# A0A0D3CI19, RING-type domain-containing protein in Brassica oleracea

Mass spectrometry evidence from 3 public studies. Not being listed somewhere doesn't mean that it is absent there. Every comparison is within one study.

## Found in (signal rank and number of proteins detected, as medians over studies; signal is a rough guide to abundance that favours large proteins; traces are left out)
  fermented cabbage (microbial community with Brassica oleracea)	rank 86 of 1000 (1 study)
  leaf	rank 550 of 5200 (1 study)

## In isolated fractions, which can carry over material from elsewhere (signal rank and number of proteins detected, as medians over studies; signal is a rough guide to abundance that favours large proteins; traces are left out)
  apoplast, extracellular vesicles	rank 200 of 890 (1 study)